**Chlamydomonas reinhardtii CHLRE_06g273700v5, Photosystem II stability/assembly factor**

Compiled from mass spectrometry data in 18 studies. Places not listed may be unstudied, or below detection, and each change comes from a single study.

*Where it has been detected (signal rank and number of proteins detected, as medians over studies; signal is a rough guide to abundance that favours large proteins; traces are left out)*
• cultured cells  #320 of 2300 (15 studies, middle half 220 to 420)

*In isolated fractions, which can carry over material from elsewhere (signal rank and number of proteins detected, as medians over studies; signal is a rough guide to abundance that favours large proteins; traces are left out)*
• thylakoids, BN-PAGE gel region  #25 of 820 (1 study)
• cultured cells, thylakoids  #180 of 2200 (1 study)
• cultured cells, thylakoid membranes  #160 of 1300 (1 study)
• cultured cells, membranes  #300 of 1800 (1 study)